## Proteome of Escherichia coli K-12 cells grown in LB medium [1-197 of 1970]

Escherichia coli K-12 cells were grown in rich LB broth, harvested late in exponential growth, and mechanically lysed. The soluble lysate was digested with Lys-C and trypsin and analysed by label-free bottom-up proteomics. The samples served as a benchmark for software that combines peptide-level data with intact-protein data.

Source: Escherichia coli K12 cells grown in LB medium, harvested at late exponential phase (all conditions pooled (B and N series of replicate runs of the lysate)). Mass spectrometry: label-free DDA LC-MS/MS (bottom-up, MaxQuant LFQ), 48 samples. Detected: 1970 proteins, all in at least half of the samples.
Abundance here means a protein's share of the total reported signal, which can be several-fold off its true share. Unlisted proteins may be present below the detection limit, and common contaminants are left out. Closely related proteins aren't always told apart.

gadB (Glutamate decarboxylase beta): 3%; dnaK (Chaperone protein DnaK): 2.8%; tufB/tufA (Elongation factor Tu 2): 2.7%; tnaA (Tryptophanase): 2.6%; groEL (Chaperonin GroEL): 2.1%; dps (DNA protection during starvation protein): 1.7%; pflB (Formate acetyltransferase 1): 1.6%; gapA (Glyceraldehyde-3-phosphate dehydrogenase A): 1.5%; clpB (Chaperone protein ClpB): 1.4%; eno (Enolase): 1.3%; pgk (Phosphoglycerate kinase): 1.1%; mdh (Malate dehydrogenase): 1.1%; glpK (Glycerol kinase): 1%; fusA (Elongation factor G): 0.94%; aceA (Isocitrate lyase): 0.91%; ahpC (Alkyl hydroperoxide reductase C): 0.9%; grcA (Autonomous glycyl radical cofactor): 0.79%; rpsA (Small ribosomal subunit protein bS1): 0.73%; hdeA (Acid stress chaperone HdeA): 0.71%; gatY (D-tagatose-1,6-bisphosphate aldolase subunit GatY): 0.64%; fbaA (Fructose-bisphosphate aldolase class 2): 0.63%; tsf (Elongation factor Ts): 0.6%; hns (DNA-binding protein H-NS): 0.58%; aceE (Pyruvate dehydrogenase E1 component): 0.58%; hdeB (Acid stress chaperone HdeB): 0.57%; oppA (Periplasmic oligopeptide-binding protein OppA): 0.55%.
fliC (Flagellin): 0.54%; hupA (DNA-binding protein HU-alpha): 0.52%; pykF (Pyruvate kinase I): 0.51%; cysK (Cysteine synthase A): 0.5%; osmY (Osmotically-inducible protein Y): 0.49%; rplL (Large ribosomal subunit protein bL12): 0.49%; gatZ (D-tagatose-1,6-bisphosphate aldolase subunit GatZ): 0.47%; adhE (Bifunctional aldehyde-alcohol dehydrogenase AdhE): 0.44%; rplA (Large ribosomal subunit protein uL1): 0.43%; rpsC (Small ribosomal subunit protein uS3): 0.42%; rpsD (Small ribosomal subunit protein uS4): 0.42%; rplF (Large ribosomal subunit protein uL6): 0.41%; glpQ (Glycerophosphodiester phosphodiesterase, periplasmic): 0.41%; rplE (Large ribosomal subunit protein uL5): 0.4%; rbsB (Ribose import binding protein RbsB): 0.4%; rpsG (Small ribosomal subunit protein uS7): 0.4%; rplB (Large ribosomal subunit protein uL2): 0.4%; tig (Trigger factor): 0.4%; rpoA (DNA-directed RNA polymerase subunit alpha): 0.39%; rpsE (Small ribosomal subunit protein uS5): 0.39%; crr (PTS system glucose-specific EIIA component): 0.39%; bfr (Bacterioferritin): 0.38%; lysU (Lysine--tRNA ligase, heat inducible): 0.38%; acnA (Aconitate hydratase A): 0.38%; ompA (Outer membrane protein A): 0.37%; groES (Co-chaperonin GroES): 0.37%.
aceF (Dihydrolipoyllysine-residue acetyltransferase component of pyruvate dehydrogenase complex): 0.36%; talB (Transaldolase B): 0.36%; rplC (Large ribosomal subunit protein uL3): 0.36%; wrbA (NAD(P)H dehydrogenase (quinone)): 0.35%; rpsM (Small ribosomal subunit protein uS13): 0.35%; rpoB (DNA-directed RNA polymerase subunit beta): 0.34%; ygiW (Protein YgiW): 0.34%; rplI (Large ribosomal subunit protein bL9): 0.34%; rpsB (Small ribosomal subunit protein uS2): 0.33%; hchA (Protein/nucleic acid deglycase 1): 0.33%; uspA (Universal stress protein A): 0.33%; rplJ (Large ribosomal subunit protein uL10): 0.33%; sodB (Superoxide dismutase [Fe]): 0.32%; rpoC (DNA-directed RNA polymerase subunit beta'): 0.32%; lpdA (Dihydrolipoyl dehydrogenase): 0.32%; htpG (Chaperone protein HtpG): 0.32%; talA (Transaldolase A): 0.31%; aspA (Aspartate ammonia-lyase): 0.3%; grxB (Glutaredoxin 2): 0.29%; acpP (Acyl carrier protein): 0.29%; icd (Isocitrate dehydrogenase [NADP]): 0.29%; pckA (Phosphoenolpyruvate carboxykinase (ATP)): 0.28%; ansB (L-asparaginase 2): 0.28%; deoB (Phosphopentomutase): 0.28%; rplV (Large ribosomal subunit protein uL22): 0.28%; rpsJ (Small ribosomal subunit protein uS10): 0.27%.
katG (Catalase-peroxidase): 0.27%; rpmC (Large ribosomal subunit protein uL29): 0.27%; purA (Adenylosuccinate synthetase): 0.27%; gnd (6-phosphogluconate dehydrogenase, decarboxylating): 0.27%; rplD (Large ribosomal subunit protein uL4): 0.27%; glpD (Aerobic glycerol-3-phosphate dehydrogenase): 0.26%; uspG (Universal stress protein UP12): 0.26%; malE (Maltose/maltodextrin-binding periplasmic protein): 0.26%; gpmA (2,3-bisphosphoglycerate-dependent phosphoglycerate mutase): 0.26%; acnB (Aconitate hydratase B): 0.25%; udp (Uridine phosphorylase): 0.25%; aceB (Malate synthase A): 0.25%; rplO (Large ribosomal subunit protein uL15): 0.25%; rpsH (Small ribosomal subunit protein uS8): 0.25%; gltA (Citrate synthase): 0.25%; sucC (Succinate--CoA ligase [ADP-forming] subunit beta): 0.24%; fbaB (Fructose-bisphosphate aldolase class 1): 0.24%; rpsF (Small ribosomal subunit protein bS6): 0.24%; degP (Periplasmic serine endoprotease DegP): 0.24%; tpiA (Triosephosphate isomerase): 0.24%; tpx (Thiol peroxidase): 0.23%; yahK (Aldehyde reductase YahK): 0.23%; pykA (Pyruvate kinase II): 0.23%; rplS (Large ribosomal subunit protein bL19): 0.23%; osmC (Peroxiredoxin OsmC): 0.23%; pgi (Glucose-6-phosphate isomerase): 0.23%.
rplM (Large ribosomal subunit protein uL13): 0.23%; agp (Glucose-1-phosphatase): 0.22%; dkgA (Methylglyoxal reductase DkgA): 0.22%; ackA (Acetate kinase): 0.22%; fabB (3-oxoacyl-[acyl-carrier-protein] synthase 1): 0.22%; mglB (D-galactose/methyl-galactoside binding periplasmic protein MglB): 0.21%; ptsI (Phosphoenolpyruvate-protein phosphotransferase): 0.21%; tktB (Transketolase 2): 0.21%; rpsP (Small ribosomal subunit protein bS16): 0.21%; glpA (Anaerobic glycerol-3-phosphate dehydrogenase subunit A): 0.21%; tcyJ (L-cystine-binding protein TcyJ): 0.2%; rpsO (Small ribosomal subunit protein uS15): 0.2%; yjbJ (UPF0337 protein YjbJ): 0.2%; hupB (DNA-binding protein HU-beta): 0.2%; rpsI (Small ribosomal subunit protein uS9): 0.2%; uspF (Universal stress protein F): 0.2%; kbp (Potassium binding protein Kbp): 0.2%; rplR (Large ribosomal subunit protein uL18): 0.19%; ppa (Inorganic pyrophosphatase): 0.19%; flu (Antigen 43): 0.19%; sucD (Succinate--CoA ligase [ADP-forming] subunit alpha): 0.19%; ridA (2-iminobutanoate/2-iminopropanoate deaminase): 0.19%; rplK (Large ribosomal subunit protein uL11): 0.19%; glyA (Serine hydroxymethyltransferase): 0.18%; atpA (ATP synthase subunit alpha): 0.18%; gadA (Glutamate decarboxylase alpha): 0.18%.
zapB (Cell division protein ZapB): 0.18%; rplX (Large ribosomal subunit protein uL24): 0.18%; rplY (Large ribosomal subunit protein bL25): 0.18%; rplQ (Large ribosomal subunit protein bL17): 0.18%; deoC (Deoxyribose-phosphate aldolase): 0.17%; glsA1 (Glutaminase 1): 0.17%; rplT (Large ribosomal subunit protein bL20): 0.17%; tktA (Transketolase 1): 0.17%; glpB (Anaerobic glycerol-3-phosphate dehydrogenase subunit B): 0.17%; deoD (Purine nucleoside phosphorylase DeoD-type): 0.17%; thrS (Threonine--tRNA ligase): 0.16%; uspE (Universal stress protein E): 0.16%; trxA (Thioredoxin 1): 0.16%; cspC (Cold shock-like protein CspC): 0.16%; serS (Serine--tRNA ligase): 0.16%; fabI (Enoyl-[acyl-carrier-protein] reductase [NADH] FabI): 0.16%; pepD (Cytosol non-specific dipeptidase): 0.15%; grpE (Protein GrpE): 0.15%; pta (Phosphate acetyltransferase): 0.15%; glnH (Glutamine-binding periplasmic protein): 0.15%; rplN (Large ribosomal subunit protein uL14): 0.15%; skp (Chaperone protein Skp): 0.15%; yqjD (Uncharacterized protein YqjD): 0.15%; gatB (PTS system galactitol-specific EIIB component): 0.15%; ihfA (Integration host factor subunit alpha): 0.14%; dppA (Dipeptide-binding protein): 0.14%.
adk (Adenylate kinase): 0.14%; glyS (Glycine--tRNA ligase beta subunit): 0.14%; yajQ (Nucleotide-binding protein YajQ): 0.14%; rpmB (Large ribosomal subunit protein bL28): 0.14%; infB (Translation initiation factor IF-2): 0.14%; atpD (ATP synthase subunit beta): 0.14%; maeB (NADP-dependent malic enzyme): 0.13%; artI (Putative ABC transporter arginine-binding protein 2): 0.13%; uspD (Universal stress protein D): 0.13%; cspE (Cold shock-like protein CspE): 0.13%; sodC (Superoxide dismutase [Cu-Zn]): 0.13%; sucB (Dihydrolipoyllysine-residue succinyltransferase component of 2-oxoglutarate dehydrogenase complex): 0.13%; tdcE (PFL-like enzyme TdcE): 0.13%; alaS (Alanine--tRNA ligase): 0.13%; nusA (Transcription termination/antitermination protein NusA): 0.13%, detected in 46 of 48; rpsS (Small ribosomal subunit protein uS19): 0.13%; kdsA (2-dehydro-3-deoxyphosphooctonate aldolase): 0.13%; ptsH (Phosphocarrier protein HPr): 0.13%; aldA (Lactaldehyde dehydrogenase): 0.13%; ycaC (Probable hydrolase YcaC): 0.13%; ihfB (Integration host factor subunit beta): 0.13%; rpsL (Small ribosomal subunit protein uS12): 0.13%; dapD (2,3,4,5-tetrahydropyridine-2,6-dicarboxylate N-succinyltransferase): 0.13%; frr (Ribosome-recycling factor): 0.13%; rpsQ (Small ribosomal subunit protein uS17): 0.12%; pgl (6-phosphogluconolactonase): 0.12%.
ppiB (Peptidyl-prolyl cis-trans isomerase B): 0.12%; hslU (ATP-dependent protease ATPase subunit HslU): 0.12%; rpsK (Small ribosomal subunit protein uS11): 0.12%; pnp (Polyribonucleotide nucleotidyltransferase): 0.12%; aspC (Aspartate aminotransferase): 0.12%; yeaG (Serine/threonine kinase YeaG): 0.12%, detected in 47 of 48; poxB (Pyruvate dehydrogenase [ubiquinone]): 0.11%; luxS (S-ribosylhomocysteine lyase): 0.11%; pepN (Aminopeptidase N): 0.11%; gcvP (Glycine dehydrogenase (decarboxylating)): 0.11%; rpmE (Large ribosomal subunit protein bL31): 0.11%; rpmD (Large ribosomal subunit protein uL30): 0.11%; proS (Proline--tRNA ligase): 0.11%; rho (Transcription termination factor Rho): 0.11%; ybeL (Uncharacterized protein YbeL): 0.11%.

Alongside the expected translation factors, chaperones and glycolytic enzymes, the top of the list is rich in proteins typical of cells nearing stationary phase in LB: glutamate decarboxylase, the acid-stress chaperones HdeA and HdeB, Dps, OsmY and tryptophanase. Isocitrate lyase and glycerol kinase also rank high, consistent with cells switching to alternative carbon sources as the preferred nutrients in the broth run out. Flagellin is among the abundant proteins, suggesting the cells were producing flagella. The replicate runs are repeated analyses of the same lysate, not independent cultures.